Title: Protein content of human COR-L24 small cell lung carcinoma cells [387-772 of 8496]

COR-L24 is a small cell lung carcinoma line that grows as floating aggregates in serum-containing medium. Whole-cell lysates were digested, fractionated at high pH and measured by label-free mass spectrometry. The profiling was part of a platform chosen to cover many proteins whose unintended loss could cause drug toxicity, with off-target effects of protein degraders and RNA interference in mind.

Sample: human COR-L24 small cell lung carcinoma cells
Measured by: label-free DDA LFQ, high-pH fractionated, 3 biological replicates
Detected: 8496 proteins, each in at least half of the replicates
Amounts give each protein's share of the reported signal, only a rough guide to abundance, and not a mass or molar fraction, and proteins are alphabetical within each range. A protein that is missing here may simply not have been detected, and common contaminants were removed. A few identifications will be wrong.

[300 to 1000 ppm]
ABCA5 (Cholesterol transporter ABCA5); ACIN1 (Apoptotic chromatin condensation inducer in the nucleus); ACTL6A (Actin-like protein 6A); ADGRF5 (Adhesion G protein-coupled receptor F5); ADPRS (ADP-ribosylhydrolase ARH3); ADSL (Adenylosuccinate lyase); AFDN (Afadin); AGL (Glycogen debranching enzyme); AHSA1 (Activator of 90 kDa heat shock protein ATPase homolog 1); ALDH18A1 (Delta-1-pyrroline-5-carboxylate synthase); ALYREF (THO complex subunit 4); ANXA11 (Annexin A11); AP2A1 (AP-2 complex subunit alpha-1); AP3D1 (AP-3 complex subunit delta-1); APLP2 (Amyloid beta precursor like protein 2); ARL3 (ADP-ribosylation factor-like protein 3); ASS1 (Argininosuccinate synthase); ATP5PO (ATP synthase peripheral stalk subunit OSCP, mitochondrial); BASP1 (Brain acid soluble protein 1); BAZ1B (Tyrosine-protein kinase BAZ1B); BCAT1 (Branched-chain-amino-acid aminotransferase, cytosolic); CALU (Calumenin); CARHSP1 (Calcium-regulated heat-stable protein 1); CARS1 (Cysteine--tRNA ligase, cytoplasmic); CBR1 (Carbonyl reductase [NADPH] 1); CBX3 (Chromobox protein homolog 3); CDC37 (Hsp90 co-chaperone Cdc37); CDC5L (Cell division cycle 5-like protein); CHD4 (Chromodomain-helicase-DNA-binding protein 4); CKMT1A (Creatine kinase U-type, mitochondrial).
CLASP1 (CLIP-associating protein 1); CNN3 (Calponin-3); COMT (Catechol O-methyltransferase); COPB2 (Coatomer subunit beta'); CPD (Carboxypeptidase D); CSNK2A1/CSNK2A3 (Casein kinase II subunit alpha); CTSD (Cathepsin D); DDOST (Dolichyl-diphosphooligosaccharide--protein glycosyltransferase 48 kDa subunit); DDT/DDTL (D-dopachrome decarboxylase); DDX21 (Nucleolar RNA helicase 2); DDX3X (ATP-dependent RNA helicase DDX3X); DDX42 (ATP-dependent RNA helicase DDX42); DDX46 (Probable ATP-dependent RNA helicase DDX46); DDX6 (Probable ATP-dependent RNA helicase DDX6); DHX15 (ATP-dependent RNA helicase DHX15); DIAPH1 (Protein diaphanous homolog 1); DKC1 (H/ACA ribonucleoprotein complex subunit DKC1); DPYSL4 (Dihydropyrimidinase-related protein 4); DRG1 (Developmentally-regulated GTP-binding protein 1); DYNC1I2 (Cytoplasmic dynein 1 intermediate chain 2); EEA1 (Early endosome antigen 1); EEF1B2 (Elongation factor 1-beta); EIF2S1 (Eukaryotic translation initiation factor 2 subunit 1); EIF2S2 (Eukaryotic translation initiation factor 2 subunit 2); EIF3B (Eukaryotic translation initiation factor 3 subunit B); EIF3G (Eukaryotic translation initiation factor 3 subunit G); EIF3L (Eukaryotic translation initiation factor 3 subunit L); EIF4A2 (Eukaryotic initiation factor 4A-II); EIF4G1 (Eukaryotic translation initiation factor 4 gamma 1); EIF4G2 (Eukaryotic translation initiation factor 4 gamma 2).
ELAVL1 (ELAV-like protein 1); EML4 (Echinoderm microtubule-associated protein-like 4); ERO1A (ERO1-like protein alpha); ETFA (Electron transfer flavoprotein subunit alpha, mitochondrial); ETFB (Electron transfer flavoprotein subunit beta); F11R (Junctional adhesion molecule A); FARSA (Phenylalanine--tRNA ligase alpha subunit); FBL (rRNA 2'-O-methyltransferase fibrillarin); FDPS (Farnesyl pyrophosphate synthase); FLOT2 (Flotillin-2); FSCN1 (Fascin); FUBP1 (Far upstream element-binding protein 1); FUS (RNA-binding protein FUS); FXR1 (RNA-binding protein FXR1); GET3 (ATPase GET3); GFPT1 (Glutamine--fructose-6-phosphate aminotransferase [isomerizing] 1); GLOD4 (Glyoxalase domain-containing protein 4); GMFB (Glia maturation factor beta); GPD2 (Glycerol-3-phosphate dehydrogenase, mitochondrial); GSTM2 (Glutathione S-transferase Mu 2); H1-10 (Histone H1.10); H2AZ2/H2AZ1 (Histone H2A.V); HDGF (Hepatoma-derived growth factor); HDLBP (Vigilin); HMGB2 (High mobility group protein B2); HNRNPDL (Heterogeneous nuclear ribonucleoprotein D-like); HP1BP3 (Heterochromatin protein 1-binding protein 3); HSD17B10 (3-hydroxyacyl-CoA dehydrogenase type-2); HSD17B12 (Very-long-chain 3-oxoacyl-CoA reductase); IARS1 (Isoleucine--tRNA ligase, cytoplasmic).
IDH3A (Isocitrate dehydrogenase [NAD] subunit alpha, mitochondrial); IGF2R (Cation-independent mannose-6-phosphate receptor); IMMT (MICOS complex subunit MIC60); IMPDH2 (Inosine-5'-monophosphate dehydrogenase 2); IPO5 (Importin-5); ISOC1 (Isochorismatase domain-containing protein 1); KHDRBS1 (KH domain-containing, RNA-binding, signal transduction-associated protein 1); KHSRP (Far upstream element-binding protein 2); KIF1A (Kinesin-like protein KIF1A); KRT18 (Keratin, type I cytoskeletal 18); LARS1 (Leucine--tRNA ligase, cytoplasmic); LDB3 (LIM domain-binding protein 3); LMAN1 (Protein ERGIC-53); LMNB2 (Lamin-B2); LTA4H (Leukotriene A-4 hydrolase); MAP4 (Microtubule-associated protein 4); MAPK1 (Mitogen-activated protein kinase 1); MAPRE1 (Microtubule-associated protein RP/EB family member 1); MARCKSL1 (MARCKS-related protein); MOGS (Mannosyl-oligosaccharide glucosidase); MYO7A (Unconventional myosin-VIIa); NACA (Nascent polypeptide-associated complex subunit alpha, muscle-specific form); NAMPT (Nicotinamide phosphoribosyltransferase); NAP1L4 (Nucleosome assembly protein 1-like 4); NAXE (NAD(P)H-hydrate epimerase); NDUFS1 (NADH-ubiquinone oxidoreductase 75 kDa subunit, mitochondrial); NNT (NAD(P) transhydrogenase, mitochondrial); NOP58 (Nucleolar protein 58); NSF (Vesicle-fusing ATPase); NUCB2 (Nucleobindin-2).
NUDT5 (ADP-sugar pyrophosphatase); NUP210 (Nuclear pore membrane glycoprotein 210); OGDH (2-oxoglutarate dehydrogenase complex component E1); OLA1 (Obg-like ATPase 1); OPA1 (Dynamin-like GTPase OPA1, mitochondrial); OSBP (Oxysterol-binding protein 1); P4HA1 (Prolyl 4-hydroxylase subunit alpha-1); PABPC4 (Polyadenylate-binding protein 4); PAICS (Bifunctional phosphoribosylaminoimidazole carboxylase/phosphoribosylaminoimidazole succinocarboxamide synthetase); PAK2 (Serine/threonine-protein kinase PAK 2); PARK7 (Parkinson disease protein 7); PDCD4 (Programmed cell death protein 4); PDCD5 (Programmed cell death protein 5); PDCD6IP (Programmed cell death 6-interacting protein); PDLIM1 (PDZ and LIM domain protein 1); PDZD2 (PDZ domain-containing protein 2); PFDN2 (Prefoldin subunit 2); PFKM (ATP-dependent 6-phosphofructokinase, muscle type); PGD (6-phosphogluconate dehydrogenase, decarboxylating); PGM1 (Phosphoglucomutase-1); PGM2L1 (Glucose 1,6-bisphosphate synthase); PLXNB2 (Plexin-B2); PRDX3 (Thioredoxin-dependent peroxide reductase, mitochondrial); PRMT1 (Protein arginine N-methyltransferase 1); PRMT5 (Protein arginine N-methyltransferase 5); PRPS1 (Ribose-phosphate pyrophosphokinase 1); PRPSAP2 (Phosphoribosyl pyrophosphate synthase-associated protein 2); PSAP (Prosaposin); PSAT1 (Phosphoserine aminotransferase); PSMA2 (Proteasome subunit alpha type-2).
PSMA4 (Proteasome subunit alpha type-4); PSMA5 (Proteasome subunit alpha type-5); PSMB3 (Proteasome subunit beta type-3); PSMC1 (26S proteasome regulatory subunit 4); PSMC3 (26S proteasome regulatory subunit 6A); PSMC6 (26S proteasome regulatory subunit 10B); PSMD13 (26S proteasome non-ATPase regulatory subunit 13); PSMD3 (26S proteasome non-ATPase regulatory subunit 3); PSME1 (Proteasome activator complex subunit 1); PTK7 (Inactive tyrosine-protein kinase 7); PTPRS (Receptor-type tyrosine-protein phosphatase S); QDPR (Dihydropteridine reductase); RAB2A (Ras-related protein Rab-2A); RAB5C (Ras-related protein Rab-5C); RANBP2 (E3 SUMO-protein ligase RanBP2); RARS1 (Arginine--tRNA ligase, cytoplasmic); RBM14 (RNA-binding protein 14); RBM39 (RNA-binding protein 39); RCC2 (Protein RCC2); RHOA (Transforming protein RhoA); RIF1 (Telomere-associated protein RIF1); RNH1 (Ribonuclease inhibitor); RPL12 (Large ribosomal subunit protein uL11); RPL17 (Large ribosomal subunit protein uL22); RPL23 (Large ribosomal subunit protein uL14); RPL27 (Large ribosomal subunit protein eL27); RPL3 (Large ribosomal subunit protein uL3); RPL35 (Large ribosomal subunit protein uL29); RPL38 (Large ribosomal subunit protein eL38); RPL5 (Large ribosomal subunit protein uL18).
RPLP1 (Large ribosomal subunit protein P1); RPLP2 (Large ribosomal subunit protein P2); RPRD1B (Regulation of nuclear pre-mRNA domain-containing protein 1B); RPS10/RPS10P5 (Small ribosomal subunit protein eS10); RPS14 (Small ribosomal subunit protein uS11); RPS17 (Small ribosomal subunit protein eS17); RPS18 (Small ribosomal subunit protein uS13); RPS19 (Small ribosomal subunit protein eS19); RPS2 (Small ribosomal subunit protein uS5); RPS20 (Small ribosomal subunit protein uS10); RPS25 (Small ribosomal subunit protein eS25); RPS27A (Ubiquitin-ribosomal protein eS31 fusion protein); RPS3A (Small ribosomal subunit protein eS1); RPS8 (Small ribosomal subunit protein eS8); RRM1 (Ribonucleoside-diphosphate reductase large subunit); RTEL1 (Regulator of telomere elongation helicase 1); SALL2 (Sal-like protein 2); SCFD1 (Sec1 family domain-containing protein 1); SEC23B (Protein transport protein Sec23B); SEC63 (Translocation protein SEC63 homolog); SEPTIN9 (Septin-9); SERBP1 (SERPINE1 mRNA-binding protein 1); SERINC1 (Serine incorporator 1); SF3A3 (Splicing factor 3A subunit 3); SHTN1 (Shootin-1); SLC12A2 (Solute carrier family 12 member 2); SLC25A11 (Mitochondrial 2-oxoglutarate/malate carrier protein); SLC25A5 (ADP/ATP translocase 2); SLIT1 (Slit homolog 1 protein); SMARCA5 (SWI/SNF-related matrix-associated actin-dependent regulator of chromatin subfamily A member 5).
SMC2 (Structural maintenance of chromosomes protein 2); SMC4 (Structural maintenance of chromosomes protein 4); SMCHD1 (Structural maintenance of chromosomes flexible hinge domain-containing protein 1); SMS (Spermine synthase); SNRPD1 (Small nuclear ribonucleoprotein Sm D1); SNRPD3 (Small nuclear ribonucleoprotein Sm D3); SON (Protein SON); SPTBN2 (Spectrin beta chain, non-erythrocytic 2); SRRM2 (Serine/arginine repetitive matrix protein 2); SRSF1 (Serine/arginine-rich splicing factor 1); SRSF3 (Serine/arginine-rich splicing factor 3); STAT3 (Signal transducer and activator of transcription 3); STXBP1 (Syntaxin-binding protein 1); SUB1 (Activated RNA polymerase II transcriptional coactivator p15); SUMO3 (Small ubiquitin-related modifier 3); TAGLN3 (Transgelin-3); TALDO1 (Transaldolase); TARDBP (TAR DNA-binding protein 43); TECR (Very-long-chain enoyl-CoA reductase); THRAP3 (Thyroid hormone receptor-associated protein 3); TKFC (Triokinase/FMN cyclase); TMED10 (Transmembrane emp24 domain-containing protein 10); TOMM70 (Mitochondrial import receptor subunit TOM70); TOP2A (DNA topoisomerase 2-alpha); TPD52L2 (Tumor protein D54); TPM3 (Tropomyosin alpha-3 chain); TTLL12 (Tubulin--tyrosine ligase-like protein 12); TUBB3 (Tubulin beta-3 chain); TXNL1 (Thioredoxin-like protein 1); UBE2V1 (Ubiquitin-conjugating enzyme E2 variant 1).
UMPS (Uridine 5'-monophosphate synthase); USP9X (Ubiquitin carboxyl-terminal hydrolase 9X); VARS1 (Valine--tRNA ligase); VDAC1 (Non-selective voltage-gated ion channel VDAC1); VPS13C (Intermembrane lipid transfer protein VPS13C); VPS35 (Vacuolar protein sorting-associated protein 35); VTA1 (Vacuolar protein sorting-associated protein VTA1 homolog); XPO7 (Exportin-7); YBX1 (Y-box-binding protein 1); ZMPSTE24 (CAAX prenyl protease 1 homolog).

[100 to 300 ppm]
ACAD9 (Complex I assembly factor ACAD9, mitochondrial); ACADVL (Very long-chain specific acyl-CoA dehydrogenase, mitochondrial); ACOT1 (Acyl-coenzyme A thioesterase 1); ACSL4 (Long-chain-fatty-acid--CoA ligase 4); ACTR3 (Actin-related protein 3); ACYP1 (Acylphosphatase-1); ALDH9A1 (4-trimethylaminobutyraldehyde dehydrogenase); ANKLE2 (Ankyrin repeat and LEM domain-containing protein 2); ANP32B (Acidic leucine-rich nuclear phosphoprotein 32 family member B); AP1B1 (AP-1 complex subunit beta-1); ARF1/ARF3 (ADP-ribosylation factor 1); ARHGEF2 (Rho guanine nucleotide exchange factor 2); ARPC4 (Actin-related protein 2/3 complex subunit 4); ASNS (Asparagine synthetase [glutamine-hydrolyzing]); ATP1B3 (Sodium/potassium-transporting ATPase subunit beta-3); ATP2C1 (Calcium-transporting ATPase type 2C member 1); ATP5F1C (ATP synthase F(1) complex subunit gamma, mitochondrial); ATP6V1H (V-type proton ATPase subunit H); BLMH (Bleomycin hydrolase); CAPG (Macrophage-capping protein); CAPN1 (Calpain-1 catalytic subunit); CBX5 (Chromobox protein homolog 5); CDK1 (Cyclin-dependent kinase 1); CFL2 (Cofilin-2); COPE (Coatomer subunit epsilon); CORO1B (Coronin-1B); CPNE1 (Copine-1); CTNNB1 (Catenin beta-1); CUL4B (Cullin-4B).
DDHD1 (Phospholipase DDHD1); DNAJB11 (DnaJ homolog subfamily B member 11); DYNC1LI2 (Cytoplasmic dynein 1 light intermediate chain 2); EIF2AK2 (Interferon-induced, double-stranded RNA-activated protein kinase); EIF3D (Eukaryotic translation initiation factor 3 subunit D); EIF3F (Eukaryotic translation initiation factor 3 subunit F); EIF4H (Eukaryotic translation initiation factor 4H); ENAH (Protein enabled homolog); EPPK1 (Epiplakin); ERH (Enhancer of rudimentary homolog); ETF1 (Eukaryotic peptide chain release factor subunit 1); FH (Fumarate hydratase, mitochondrial); FKBP3 (Peptidyl-prolyl cis-trans isomerase FKBP3); GLO1 (Lactoylglutathione lyase); GLRX3 (Glutaredoxin-3); GPC4 (Glypican-4); GRIPAP1 (GRIP1-associated protein 1); GSR (Glutathione reductase, mitochondrial); GSS (Glutathione synthetase); GSTM3 (Glutathione S-transferase Mu 3); HADH (Hydroxyacyl-coenzyme A dehydrogenase, mitochondrial); HADHB (Trifunctional enzyme subunit beta, mitochondrial); HARS1 (Histidine--tRNA ligase, cytoplasmic); HIP1 (Huntingtin-interacting protein 1); HNRNPAB (Heterogeneous nuclear ribonucleoprotein A/B); HSD17B4 (Peroxisomal multifunctional enzyme type 2); IDH3B (Isocitrate dehydrogenase [NAD] subunit beta, mitochondrial); IPO4 (Importin-4); IRGQ (Immunity-related GTPase family Q protein).
ITM2B (Integral membrane protein 2B); KIFC1 (Kinesin-like protein KIFC1); LSM2 (U6 snRNA-associated Sm-like protein LSm2); MYO1B (Unconventional myosin-Ib); MYO1C (Unconventional myosin-Ic); NAGK (N-acetyl-D-glucosamine kinase); NAPA (Alpha-soluble NSF attachment protein); NCAPD2 (Condensin complex subunit 1); NIBAN1 (Protein Niban 1); NOMO2/NOMO3 (BOS complex subunit NOMO2); NUP133 (Nuclear pore complex protein Nup133); NUP155 (Nuclear pore complex protein Nup155); NUP205 (Nuclear pore complex protein Nup205); NUTF2 (Nuclear transport factor 2); PAPOLA (Poly(A) polymerase alpha); PDS5B (Sister chromatid cohesion protein PDS5 homolog B); PLD3 (5'-3' exonuclease PLD3); POLR2A (DNA-directed RNA polymerase II subunit RPB1); POLR2B (DNA-directed RNA polymerase II subunit RPB2); PPCS (Phosphopantothenate--cysteine ligase); PPM1G (Protein phosphatase 1G); PRKAR1A (cAMP-dependent protein kinase type I-alpha regulatory subunit); PSMA1 (Proteasome subunit alpha type-1); PSMB5 (Proteasome subunit beta type-5); PSMD4 (26S proteasome non-ATPase regulatory subunit 4); PSMD7 (26S proteasome non-ATPase regulatory subunit 7); PYGB (Glycogen phosphorylase, brain form); QARS1 (Glutamine--tRNA ligase); RAB10 (Ras-related protein Rab-10).
RAB18 (Ras-related protein Rab-18); RAD23B (UV excision repair protein RAD23 homolog B); RAD50 (DNA repair protein RAD50); RANGAP1 (Ran GTPase-activating protein 1); RAVER1 (Ribonucleoprotein PTB-binding 1); RBM8A (RNA-binding protein 8A); RECQL (ATP-dependent DNA helicase Q1); RFC4 (Replication factor C subunit 4); RPL30 (Large ribosomal subunit protein eL30); RPL31 (Large ribosomal subunit protein eL31); RTN3 (Reticulon-3); RTN4 (Reticulon-4); SAE1 (SUMO-activating enzyme subunit 1); SCARB2 (Lysosome membrane protein 2); SCRIB (Protein scribble homolog); SEPTIN7 (Septin-7); SFN (14-3-3 protein sigma); SHMT1 (Serine hydroxymethyltransferase, cytosolic); SKIC8 (Superkiller complex protein 8); SLIT2 (Slit homolog 2 protein); SMAP2 (Stromal membrane-associated protein 2); SMARCC2 (SWI/SNF complex subunit SMARCC2); SNAP25 (Synaptosomal-associated protein 25); SNRPA1 (U2 small nuclear ribonucleoprotein A'); SNRPB (Small nuclear ribonucleoprotein-associated proteins B and B'); SNRPD2 (Small nuclear ribonucleoprotein Sm D2); SOD1 (Superoxide dismutase [Cu-Zn]); SRP68 (Signal recognition particle subunit SRP68); SRRT (Serrate RNA effector molecule homolog).
SRSF2 (Serine/arginine-rich splicing factor 2); SRSF9 (Serine/arginine-rich splicing factor 9); STAG2 (Cohesin subunit SA-2); STOML2 (Stomatin-like protein 2, mitochondrial); STRAP (Serine-threonine kinase receptor-associated protein); SUPT6H (Transcription elongation factor SPT6); TAX1BP1 (Tax1-binding protein 1); TIMM44 (Mitochondrial import inner membrane translocase subunit TIM44); TOP1 (DNA topoisomerase 1); TPT1 (Translationally-controlled tumor protein); TPX2 (Targeting protein for Xklp2); TRIP11 (Thyroid receptor-interacting protein 11); TWF2 (Twinfilin-2); TXNDC5 (Thioredoxin domain-containing protein 5); U2SURP (U2 snRNP-associated SURP motif-containing protein); UGP2 (UTP--glucose-1-phosphate uridylyltransferase); USP14 (Ubiquitin carboxyl-terminal hydrolase 14); VAPB (Vesicle-associated membrane protein-associated protein B/C); XPO5 (Exportin-5); ZNF638 (Zinc finger protein 638).